Title: FOX3 (Berberine bridge enzyme-like 5), Arabidopsis thaliana

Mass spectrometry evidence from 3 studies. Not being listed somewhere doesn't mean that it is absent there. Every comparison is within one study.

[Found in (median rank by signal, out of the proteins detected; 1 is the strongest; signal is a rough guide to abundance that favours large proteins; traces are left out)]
- seed  no. 600 of 7800 (1 study)
- dry seed  no. 1500 of 2800 (1 study)

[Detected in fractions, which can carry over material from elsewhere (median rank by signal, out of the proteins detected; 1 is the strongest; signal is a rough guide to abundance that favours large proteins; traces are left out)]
- seed, monosomes  no. 1300 of 6300 (1 study)

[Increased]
- seeds of Arabidopsis thaliana accession Cvi-0 vs seeds of Arabidopsis thaliana accession Col-0; Cvi-0 vs Col-0, imbibed seeds, monosomal fraction: 2.6× (n=3)